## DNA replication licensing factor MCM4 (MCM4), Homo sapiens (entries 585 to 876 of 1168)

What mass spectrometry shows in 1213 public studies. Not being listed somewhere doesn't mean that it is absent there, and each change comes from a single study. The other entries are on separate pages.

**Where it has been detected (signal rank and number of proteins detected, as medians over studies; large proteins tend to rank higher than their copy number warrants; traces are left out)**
pancreatic ductal adenocarcinoma xenograft (Homo sapiens with Mus musculus)  no. 1600 of 2800 (1 study)
neurons  no. 2300 of 5800 (1 study)
colon  no. 2000 of 4400 (5 studies, 1800 to 2600)
proximal tubular epithelial cells  no. 2400 of 6400 (1 study)
myotubes  no. 1800 of 3500 (2 studies, 980 to 2600)
OVSAHO cells  no. 2100 of 5000 (1 study)
head and neck squamous cell carcinoma tumor  no. 2900 of 9200 (1 study)
hepatic progenitor cells  no. 1800 of 3400 (1 study)
colon mucosa  no. 2000 of 4200 (3 studies, 1400 to 2400)
anterior lens capsule  no. 2300 of 5500 (1 study)
UPMM2 cells  no. 1700 of 3000 (1 study)
foreskin fibroblasts  no. 1800 of 3000 (3 studies, 1200 to 1900)
pancreas  no. 2600 of 6400 (1 study)
keratinocytes  no. 2100 of 4100 (4 studies, 700 to 2600)
intracellular in epithelial cells (Pseudomonas aeruginosa with Homo sapiens)  no. 2100 of 4200 (1 study)
CFPAC-1 cells  no. 1600 of 2300 (1 study)
colon goblet cells  no. 2700 of 6800 (1 study)
HFFF2 cells  no. 2700 of 6700 (1 study)
lung endothelial cells  no. 3100 of 8500 (1 study)
neutrophils  no. 1800 of 3000 (1 study)
iPSC-derived cardioids  no. 2300 of 4600 (1 study)
sperm  no. 2700 of 6300 (2 studies, 2500 to 2900)
choroid plexus organoids  no. 2700 of 6300 (1 study)
induced hepatocytes  no. 2600 of 5900 (1 study)
MKN45 cells  no. 1700 of 2400 (1 study)
regulatory T cells  no. 1900 of 3100 (1 study)
pancreatic tumor  no. 3200 of 8200 (2 studies, 2600 to 3700)
rectal cancer  no. 2200 of 4000 (1 study)
CD8+ T cell clones  no. 1900 of 2800 (1 study)
placental villi (Homo sapiens with Zika virus)  no. 2000 of 3200 (1 study)
prostate cancer organoids  no. 3000 of 7100 (1 study)
Tig120 fibroblasts  no. 2100 of 3500 (1 study)
placental villi  no. 2100 of 3200 (1 study)
coronary artery endothelial cells  no. 2500 of 4800 (2 studies, 1800 to 3200)
QH cells  no. 2200 of 3500 (1 study)
liver metastasis  no. 3200 of 7000 (1 study)
synovial membrane  no. 3100 of 7000 (1 study)
HFF cells infected with parasites (Toxoplasma gondii with Homo sapiens)  no. 2500 of 4000 (1 study)
soleus muscle  no. 3000 of 5800 (1 study)
pancreatic tumor epithelium  no. 2200 of 3200 (1 study)
epidermis of skin equivalent  no. 2400 of 3700 (1 study)
telencephalic organoids  no. 3100 of 5900 (1 study)
endothelial colony forming cells  no. 3700 of 8300 (1 study)
monocyte-derived macrophages  no. 3200 of 6300 (2 studies, 3000 to 3400)
memory T cells  no. 3000 of 5500 (1 study)
parietal cortex  no. 2500 of 3700 (1 study)
skin organoid epidermis  no. 3500 of 7100 (1 study)
liver endothelial cells  no. 3900 of 8400 (1 study)
hepatocytes  no. 3100 of 5200 (1 study)
iPSC-derived retinal pigment epithelium  no. 3700 of 7600 (1 study)
microglia  no. 3700 of 7200 (1 study)
blood neutrophils  no. 3200 of 5000 (1 study)
heart left ventricle  no. 3300 of 5300 (2 studies, 1300 to 5300)
kidney tubules  no. 3300 of 5000 (1 study)
iPSC-derived midbrain dopaminergic neurons  no. 3900 of 6800 (2 studies, 3800 to 3900)
CD4+CCR6+ T cells  no. 3300 of 5000 (1 study)
skin tumor  no. 3800 of 6500 (1 study)
brain  no. 3800 of 6300 (1 study)
iPSC-derived dopaminergic neurons  no. 4500 of 8800 (1 study)
valve interstitial cells  no. 4200 of 7600 (1 study)
cardiac endothelial cells  no. 4500 of 8400 (1 study)
iPSC-derived endothelial cells  no. 4100 of 6700 (1 study)
naive T cells  no. 3700 of 5400 (1 study)
organotypic epidermis  no. 4200 of 6700 (1 study)
jejunal mucosa  no. 4100 of 6400 (1 study)
granulosa cells  no. 4000 of 5700 (1 study)
blood outgrowth endothelial cells  no. 5300 of 8300 (1 study)

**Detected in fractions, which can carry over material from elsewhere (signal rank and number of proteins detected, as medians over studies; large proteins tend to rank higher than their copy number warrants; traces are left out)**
HEK293T cells, gel filtration complex fractions  no. 23 of 1500 (1 study)
naive pluripotent stem cells, chromatin  no. 110 of 5600 (1 study)
KBM-7 cells, chromatin  no. 110 of 3200 (1 study)
fibroblasts, nucleus  no. 160 of 6600 (1 study)
HEK293 cells, chromatin  no. 140 of 4500 (1 study)
fibroblasts, nucleus (Homo sapiens with Murine respirovirus)  no. 180 of 6600 (1 study)
HEK293 cells, soluble fraction  no. 150 of 4300 (1 study)
RPE1 cells, DNA-protein cross-links  no. 120 of 2200 (1 study)
BEL-1 cells, cell surface  no. 120 of 2300 (1 study)
K562 cells, NP-40-soluble fraction  no. 180 of 5400 (1 study)
RPE1 cells, chromatin  no. 170 of 4600 (1 study)
primary NK cells, extracellular vesicles  no. 110 of 1700 (1 study)
KOPN-8 cells, cell surface  no. 140 of 2100 (1 study)
HEK293F cells, nucleus  no. 230 of 5100 (1 study)
HL-60 cells, nucleus  no. 130 of 1600 (2 studies, 28 to 230)
U2OS cells, nucleus  no. 190 of 3100 (1 study)
HCT116 cells, nucleus  no. 210 of 3500 (3 studies, 47 to 280)
HL-60 cells, SMA-resistant membranes  no. 130 of 1400 (1 study)
BV-173 cells, cell surface  no. 180 of 2500 (1 study)
HEK293 cells, nucleoplasm  no. 230 of 3700 (2 studies, 160 to 300)
DiFi cells, extracellular nanoparticles  no. 140 of 1300 (1 study)
HEK293 cells, cytosol  no. 240 of 3500 (1 study)
HCT116 cells, cytoplasm  no. 220 of 3000 (2 studies, 160 to 280)
BEAS-2B cells, nucleus  no. 240 of 3600 (1 study)
MEG-01 cells, secretome  no. 210 of 2300 (1 study)
HEK293 cells, nucleus  no. 150 of 1200 (1 study)
EBV B lymphoblastoid cells, cell surface  no. 230 of 2700 (1 study)
MIA PaCa-2 cells, membranes  no. 210 of 2300 (1 study)
SU-DHL-5 cells, chromatin  no. 260 of 3400 (1 study)
RPMI 8226 cells, cell surface  no. 250 of 2900 (2 studies, 240 to 250)
KG-1a cells, SMA-resistant membranes  no. 250 of 2700 (1 study)
HBEC34-KT cells, culture medium  no. 340 of 5000 (1 study)
L363 cells, cell surface  no. 260 of 3000 (1 study)
ARH-77 cells, cell surface  no. 250 of 2500 (1 study)
HEK293F cells, cytoplasm  no. 380 of 5700 (1 study)
pancreatic cancer cell lines, culture medium  no. 330 of 4100 (1 study)
Huh7 cells, cytoplasm  no. 390 of 5700 (1 study)
PC-3 cells, membranes  no. 360 of 4600 (1 study)
rhabdomyosarcoma cells, membranes  no. 350 of 4500 (1 study)
virions (Zaire ebolavirus with Homo sapiens)  no. 310 of 3300 (1 study)
fibroblasts, cytosol (Homo sapiens with Murine respirovirus)  no. 410 of 5900 (1 study)
HEK293T cells, FUS droplets  no. 260 of 2400 (1 study)
fibroblasts, cytosol  no. 450 of 6100 (1 study)
SEM cells, cell surface  no. 280 of 2400 (1 study)
Huh7 cells, nucleus  no. 380 of 4200 (1 study)
Jurkat cells, nucleus  no. 260 of 1900 (1 study)
kidney organoids, cellular fraction  no. 390 of 4100 (1 study)
HAP1 cells, nucleus  no. 310 of 2400 (1 study)
U937 cells, culture medium  no. 290 of 2100 (1 study)
HEK293T cells, microsomes  no. 520 of 6400 (1 study)
Jurkat cells, extracellular vesicles  no. 360 of 3100 (2 studies, 360 to 370)
HEK293F cells, cytosol  no. 350 of 2900 (1 study)
kidney organoids, extracellular matrix  no. 390 of 3500 (1 study)
AMO-1 cells, cell surface  no. 340 of 2600 (3 studies, 160 to 750)
HEK293 cells, Sarkosyl-soluble fraction  no. 390 of 3300 (1 study)
MCF-7 cells, extracellular vesicles  no. 330 of 2300 (2 studies, 330 to 340)
RS4;11 cells, cell surface  no. 360 of 2600 (1 study)
colorectal cancer cell lines, culture medium  no. 460 of 4100 (1 study)
SiHa cells, cytoplasm  no. 340 of 2200 (1 study)
MIA PaCa-2 cells, culture medium  no. 370 of 2500 (1 study)
REH cells, cell surface  no. 360 of 2300 (1 study)
16HBE14o- cells, microvesicles  no. 480 of 3800 (1 study)
BEAS-2B cells, cytoplasm  no. 480 of 3800 (1 study)
KM12L4a cells, culture medium  no. 410 of 2700 (1 study)
TOM-1 cells, cell surface  no. 400 of 2300 (1 study)
OMM2.5 cells, extracellular vesicles  no. 340 of 1600 (1 study)
U2OS cells, microtubule-enriched residue  no. 450 of 2800 (1 study)
fetal cortex cerebroids, cellular CHAPS-soluble fraction  no. 440 of 2700 (1 study)
HEK293T cells, extracellular vesicles  no. 390 of 2100 (2 studies, 390 to 400)
SW480 cells, extracellular vesicles  no. 390 of 2000 (1 study)
lung cancer cell lines, culture medium  no. 560 of 4100 (1 study)
U2OS cells, SDS-insoluble fraction  no. 280 of 1000 (1 study)
BLaER1 cells, chromatin  no. 630 of 4800 (1 study)
SUP-B15 cells, cell surface  no. 450 of 2300 (1 study)
NCI-H358 cells in decellularized lung scaffold, extracellular matrix extract (Homo sapiens with Rattus norvegicus)  no. 510 of 3000 (1 study)
C-33 A cells, cytoplasm  no. 460 of 2300 (1 study)
LAPC-4 cells, extracellular vesicles  no. 720 of 5600 (1 study)
T128 cells, cell surface  no. 500 of 2800 (1 study)
cancer-associated fibroblasts, culture medium  no. 610 of 4100 (1 study)
H522 cells, culture medium  no. 340 of 1300 (1 study)
MDA-MB-231 cells, sheddome supernatant  no. 440 of 2100 (1 study)
glioblastoma cells, culture medium  no. 460 of 2300 (1 study)
K562 cells, lysosomal insoluble fraction  no. 600 of 3600 (1 study)
HCT116 cells, extracellular vesicles  no. 440 of 1800 (1 study)
HIPEC cells, extracellular vesicles (Homo sapiens with Human betaherpesvirus 5)  no. 490 of 2300 (1 study)
COLO 205 cells, extracellular vesicles  no. 480 of 2100 (1 study)
HEK293 cells, polysome fractions 9-10  no. 580 of 2900 (1 study)
HIPEC cells, extracellular vesicles  no. 520 of 2200 (1 study)
H1299 cells, nuclear inclusions  no. 640 of 3300 (1 study)
MM.1S cells, cell surface  no. 600 of 2900 (1 study)
iPSC-derived cortical neurons, insoluble fraction  no. 640 of 3200 (1 study)
KE-37 cells, centrosomes  no. 620 of 3000 (1 study)
pancreatic cancer cell lines, cell surface  no. 700 of 3600 (1 study)
HEK293 cells, culture medium  no. 600 of 2500 (1 study)
breast fibroblasts, extracellular vesicles  no. 530 of 1900 (1 study)
neuroblastoma xenograft, plasma membrane  no. 720 of 3300 (1 study)
MOLM-14 cells, extracellular vesicles  no. 670 of 2800 (1 study)
AC16 cells, extracellular vesicles  no. 570 of 2000 (1 study)
foreskin fibroblasts, nucleus  no. 870 of 4500 (1 study)
IMR-90 cells, insoluble fraction  no. 1100 of 7300 (1 study)
HCT116 cells, culture medium  no. 660 of 2500 (1 study)
MDA-MB-231 cells, membranes  no. 880 of 4300 (1 study)
MDS-L cells, nucleus  no. 680 of 2400 (1 study)
SW480 cells, culture medium  no. 850 of 3700 (2 studies, 520 to 1200)
K562 cells, lysosomes  no. 880 of 3700 (1 study)
HEK293 cells, exported nanoparticle-condensate complexes  no. 720 of 2500 (1 study)
IMR-90 cells, soluble fraction  no. 1200 of 7100 (1 study)
pancreatic cancer cell lines, nucleus  no. 800 of 2800 (1 study)
16HBE14o- cells, microvesicles (Homo sapiens with Mycobacteroides abscessus)  no. 1000 of 4500 (1 study)
LS1034 cells, culture medium  no. 1200 of 5700 (1 study)
NGP cells, plasma membrane  no. 1200 of 5500 (1 study)
NB-EBC1 cells, plasma membrane  no. 1500 of 5000 (1 study)
fibroblasts, organelles  no. 1800 of 6700 (1 study)
fibroblasts, organelles (Homo sapiens with Murine respirovirus)  no. 1900 of 6700 (1 study)

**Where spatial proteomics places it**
nucleus  NCI-H1568 cells, NCI-H1975 cells, NCI-H2009 cells, NCI-H727 cells, HEK293 cells, HCT116 cells
cytosol (UniProt gives nucleus and chromosome)  U2OS cells, THP-1 cells, HaCaT cells, iPSC-CMs, CFBE41o- cells
nucleosol  HCC827 cells, MCF7 cells, NCI-H322 cells

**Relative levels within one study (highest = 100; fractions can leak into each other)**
haematopoietic and lymphoid cancer cell lines 100, bone cancer cell lines 83, esophagus cancer cell lines 80, ovary cancer cell lines 77, down to pleura cancer cell lines 41
induced pluripotent stem cells 100, neural progenitor cells 38, cortical neurons 5
liver sinusoidal endothelial cells 100, Kupffer cells 19, hepatic stellate cells 6
induced pluripotent stem cells 100, embryoid bodies 96, foreskin fibroblasts 32
embryonic stem cells 100, embryoid bodies 84, foreskin fibroblasts 46
embryonic stem cells 100, embryoid bodies 69, foreskin fibroblasts 40
BEL-1 cells cell surface 100, KOPN-8 cells cell surface 93, EBV B lymphoblastoid cells cell surface 55, SEM cells cell surface 43, down to SUP-B15 cells cell surface 22
KG-1 cells 100, SET-2 cells 93, MM1 cells 80, THP-1 cells 79, down to UT-7 cells 44
SK-MEL-1 cells 100, SH-4 cells 92, RPMI-7951 cells 80, SK-MEL-3 cells 45, down to G-361 cells 22
KYSE-270 cells 100, COR-L24 cells 73, SU.86.86 cells 68, TT cells 40
PL45 cells 100, MIA PaCa-2 cells 85, Hs 766T cells 16, AsPC-1 cells 13
embryonic stem cells 100, 2102Ep cells 88, foreskin fibroblasts 3
induced pluripotent stem cells 100, HUVEC 7, iPSC-derived endothelial cells 2
fractions of trophectoderm stem cells: whole 100, nanovesicles 39
Jurkat cells 100, HEK293T cells 65, CAL-33 cells 47, SK-N-AS cells 43
Hep3B cells 100, Huh7 cells 92, HLE cells 88, HLF cells 87, down to SNU-387 cells 29
Jurkat cells 100, K562 cells 87, NCI-H2030 cells 64, LPS141 cells 64, down to SK-MEL-2 cells 28
Panc 10.05 cells 100, HPAC cells 73, SW1990 cells 71, MIA PaCa-2 cells 56, down to AsPC-1 cells 33
Jurkat cells 100, K562 cells 90, MCF7 cells 85, HEK293 cells 70, down to HepG2 cells 7
Hep3B cells 100, Huh7 cells 92, HLE cells 89, PH5CM-LTb1 cells 87, down to SNU-387 cells 29
GIN8 cells 100, GIN28 cells 70, GIN31 cells 44, astrocytes 13
GIN28 cells membranes 100, GIN8 cells membranes 39, astrocytes membranes 21, GIN31 cells membranes 16
PANC-1 cells 100, PANC-1 and stellate cell co-culture 87
PANC-1 cells 100, PANC-1 and stellate cell co-culture 91
IGROV1 cells 100, A2780 cells 99, CaOV3 cells 78, JHOC-5 cells 71, down to OVSAHO cells 24
fractions of neural stem cells: cytosol 100, whole 84, nucleus 26
fractions of HEK293T cells: whole 100, microsomes 80, REEP5-positive ER membrane vesicles 47
fractions of HEK293T cells: whole 100, microsomes 74, SEC61b-positive ER membrane vesicles 50
fractions of MDA-MB-231 cells: small extracellular vesicles 100, large extracellular vesicles 38, blebbisomes 26, motile vesicles 19

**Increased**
adrenal gland tissue from children | adrenocortical tumour vs normal adrenal tissue | 2.7-fold (n=32)
primary human brain astrocytes cultured from healthy cortical tissue | SARS-CoV-2 infection vs mock | 1.3-fold (n=3)
primary human brain astrocytes cultured from healthy cortical tissue | HIV-1 and SARS-CoV-2 co-infection vs mock | 1.5-fold (n=3)
primary B cells isolated from human peripheral blood and cultured | EBV infection (4 days) vs uninfected | 8.4-fold (n=3)
primary B cells isolated from human peripheral blood and cultured | EBV infection (7 days) vs uninfected | 8-fold (n=3)
primary B cells isolated from human peripheral blood and cultured | EBV infection (14 days) vs uninfected | 6.1-fold (n=3)
primary B cells isolated from human peripheral blood and cultured | EBV infection (28 days) vs uninfected | 5.7-fold (n=3)
sorted CD14++CD16- classical blood monocytes of adults | ARDS vs healthy control | 3.4-fold (n=4)
extracellular vesicles released by primary human brain microvascular endothelial cells grown in culture | 50 µM morphine (24 h) vs untreated | 2.2-fold (n=3)
extracellular vesicles released by primary human brain microvascular endothelial cells grown in culture | 100 µM morphine (24 h) vs untreated | 2.8-fold (n=3)
brain organoids derived from human induced pluripotent stem cells | prototypic OROV BeAn infection vs mock | 1.5-fold (n=3)
surgically resected breast tissue from patients with triple-negative breast cancer | triple-negative breast tumor vs matched adjacent non-tumor tissue | 2.5-fold (n=9)
human C3A hepatocellular carcinoma cells | 3D culture vs 2D culture | 3-fold (n=3)
human CD8+ T cells isolated from peripheral blood | anti-CD3/CD28 activation with IL-2 (24 h) vs unstimulated | 25-fold (n=3)
primary chronic lymphocytic leukemia B cells from peripheral blood of patients, cultured ex vivo | 96 h after BCR stimulation vs before stimulation | 6.5-fold (n=6)
colon tissue from colorectal cancer patients | colorectal cancer tumor vs adjacent normal tissue | 2.5-fold (n=45)
esophageal biopsies from people | active eosinophilic esophagitis vs controls without active disease | 1.7-fold (n=15)
laser-microdissected epithelial cells from human fallopian tube lesions and high-grade serous carcinoma | invasive carcinoma vs FOXJ1-negative epithelium | 3.1-fold (n=6)
crude chromatin fraction of human HEK293 cells | heat shock vs control | 1.6-fold (n=3)
human HEK293T cells | MG132 vs DMSO in complete medium | 1.7-fold (n=4)
human HEK293T cells | MG132 vs DMSO in cysteine-free medium | 1.7-fold (n=4)
human Hep3B hepatoma cells with endogenous PNPLA3 (HiBiT-tagged) | PNPLA3-I148M vs wild-type PNPLA3 | 1.4-fold (n=8)
human Hep3B hepatoma cells with endogenous PNPLA3 (HiBiT-tagged) | PNPLA3-I148M vs wild-type PNPLA3, both treated with oleic acid for 16 h | 1.3-fold (n=8)
immature hepatocytes (day 16 of differentiation) derived from human embryonic stem cells | HNF4A DNA-binding domain deletion vs wild type, at day 16 | quantified only in Day 16 DBD mutant (n=4)
human HFF-1 foreskin fibroblasts | HCMV infection (72 h) vs mock, in ZAP knockout cells | 1.6-fold (n=4)
human HMC3 microglial cells | Torin2 (24 h) vs DMSO | 1.6-fold (n=3)
human induced pluripotent stem cells 201B7 vs human dermal fibroblasts HDF1388 in culture | iPSC 201B7 vs parental dermal fibroblasts | 10-fold (n=3)
laser-microdissected inner epidermis (excluding stratum corneum) of human skin biopsies | lesional vs non-lesional skin of psoriasis patients | 1.5-fold (n=8)
small extracellular vesicles from the supernatant of human iPSC-derived astrocytes | JC polyomavirus infection (day 14) vs mock infection | quantified only in JCPyV D14 (n=4)
small extracellular vesicles from the supernatant of human iPSC-derived astrocytes | JC polyomavirus infection (day 21) vs mock infection | quantified only in JCPyV D21 (n=4)
small extracellular vesicles from the supernatant of human iPSC-derived astrocytes | JC polyomavirus infection (day 28) vs mock infection | quantified only in JCPyV D28 (n=4)
human induced pluripotent stem cells differentiated into keratinocytes in culture | passage 0 vs day 17 of differentiation | 1.7-fold (n=5)
human K029A melanoma cells | chronic BRAF-inhibitor resistant vs parental, both DMSO-treated | 2.2-fold (n=3)
human KGN granulosa tumor cells | PUM2 siRNA vs non-targeting siRNA | 1.9-fold (n=3)
kidney organoids differentiated from human induced pluripotent stem cells | day 34 vs day 22 of differentiation | 1.7-fold (n=3)
liver tissue from patients with hepatocellular carcinoma | hepatocellular carcinoma tumor vs adjacent non-tumor tissue | 9.5-fold (n=124)
liver tissue of hepatocellular carcinoma patients | hepatocellular carcinoma tumor vs matched adjacent non-tumor tissue | 7.3-fold (n=8)
immune cell-depleted cell pellets (tumor, hepatocyte and stromal cells) from liver tissue of patients with hepatocellular carcinoma | hepatocellular carcinoma tumor vs adjacent non-tumorous liver | 2.4-fold (n=29)
lung tissue of non-small cell lung cancer patients | lung tumor vs normal tumor-adjacent tissue | 2.7-fold (n=25)
early-stage non-small cell lung cancer tumours | squamous cell carcinoma vs adenocarcinoma | 1.6-fold (n=32)
early-stage non-small cell lung cancer tumours | large cell carcinoma vs adenocarcinoma | 1.7-fold (n=22)
early-stage non-small cell lung cancer tumours | large cell neuroendocrine carcinoma vs adenocarcinoma | 2.6-fold (n=10)
primary non-small cell lung tumours from patients | squamous cell carcinoma vs adenocarcinoma | 3-fold (n=24)
laser-microdissected cells from FFPE lymph node tissue of a patient with composite lymphoma | classical Hodgkin lymphoma cells vs small lymphocytic lymphoma cells | 2.7-fold (n=4, technical repeats)
human MDA-MB-231 breast cancer cells | NEDD4 siRNA knockdown vs control siRNA | 1.3-fold (n=3)
human MDA-MB-231 breast cancer cells | actinomycin D (18 h) vs untreated | 2-fold (n=5)
human PC-3 prostate cancer cells | long-term zinc treatment vs untreated | 1.5-fold (n=3)
neurons differentiated from human pluripotent stem cells | fragile X syndrome vs control | 2-fold (n=4)
laser-microdissected cells from formalin-fixed prostate tissue of a patient with signet ring cell carcinoma | signet ring carcinoma cells vs non-cancerous epithelial cells | 11-fold (n=3)
human RD embryonal rhabdomyosarcoma cells | STAU1 knockdown vs control | 1.8-fold (n=3)
human induced pluripotent stem cell-derived retinal pigment epithelium monolayers | 12 h after enzymatic dissociation vs undissociated monolayer | 1.6-fold (n=3)
human induced pluripotent stem cell-derived retinal pigment epithelium monolayers | 48 h after enzymatic dissociation vs undissociated monolayer | 4.5-fold (n=3)
human RPE1 cells arrested in G1 with palbociclib | palbociclib alone (enlarged) vs palbociclib plus Torin1 for 6 days | 2.4-fold (n=3)
human RPE1 cells arrested in G1 with palbociclib | enlarged cells vs contact-inhibited cells, both in palbociclib for 6 days | 3.4-fold (n=3)
full-thickness skin biopsies from leg wounds of healthy older adults | 7 days after wounding vs 1 day after wounding | 1.5-fold (n=14)
PMA-differentiated human THP-1 macrophages | MVA infection (12 h) vs mock-infected (12 h) | 1.4-fold (n=2)
PMA-differentiated human THP-1 macrophages | MVA infection with cytosine arabinoside (12 h) vs mock-infected (12 h) | 1.4-fold (n=2)
PMA-differentiated human THP-1 macrophages | fucoidan (50 µg/ml) vs no fucoidan, both M1-like polarized | 1.5-fold (n=3)
human thymus tissue | type B3 thymoma vs type A thymoma | 5.1-fold (n=5)
culture supernatant of human U937 cells | TNF plus Smac mimetic plus IDN-6556 (3 h) vs untreated | 1.5-fold (n=4)
culture supernatant of human U937 cells | TNF plus Smac mimetic plus IDN-6556 (7 h) vs untreated | 1.6-fold (n=4)
tissue-engineered human veins | reconditioning with whole blood vs decellularized | 1.8-fold (n=15)

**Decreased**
human 1BR3-hTERT immortalized fibroblasts | 6 Gy irradiation (48 h) vs untreated, in PBRM1 knockout cells | 3.3-fold (n=2)
human A375 melanoma cells | vemurafenib (24 h) vs untreated | 1.5-fold (n=3)
human A549 lung adenocarcinoma cells | bleomycin (60 ug/mL, 72 h) vs DMSO control | 7.4-fold (n=5)
human A549 lung adenocarcinoma cells | dexamethasone (1 µM, 48 h) vs untreated | 1.6-fold (n=4)
human A549 lung carcinoma cells | cisplatin vs dimethylformamide vehicle | 3-fold (n=5)
human A549 lung carcinoma cells | 4 Gy ionizing radiation vs unirradiated, both control siRNA | 1.9-fold (n=3)
human A549 lung carcinoma cells | 4 Gy ionizing radiation vs unirradiated, both PRDX6 knockdown | 2.2-fold (n=3)
human A673 Ewing sarcoma cells with doxycycline-inducible EWSR1-FLI1 shRNA | doxycycline-induced EWSR1-FLI1 knockdown vs untreated | 1.9-fold (n=3)
differentiated polarized monolayers of human ARPE-19 cells | LPS (24 h) vs untreated | 1.5-fold (n=3)
human ASC/TERT1 adipose-derived mesenchymal stem cells carrying an empty vector | osteogenic induction for 14 days vs growth medium (day 0), mock control cells | 2-fold (n=3)
chromatin fraction of human BLaER1 cells | 24 h after induction vs uninduced, both DMSO vehicle | 1.6-fold (n=3)
primary normal human bronchial epithelial cells (NHBE) grown in culture | SARS-CoV infection vs mock, both vehicle-treated | 1.6-fold (n=6)
human BT474 breast cancer cells | 20 µM E2 vs untreated | 1.7-fold (n=4)
human CD4+ T cells infected in vitro with wild-type HIV-1 | tazemetostat vs DMSO, wild-type HIV-1 infection | 1.6-fold (n=6)
human cerebral organoids derived from stem cells | day 25 vs day 0 of differentiation | 1.4-fold (n=4)
human cerebral organoids derived from stem cells | day 43 vs day 0 of differentiation | 1.7-fold (n=4)
human cerebral organoids derived from stem cells | day 70 vs day 0 of differentiation | 2.7-fold (n=4)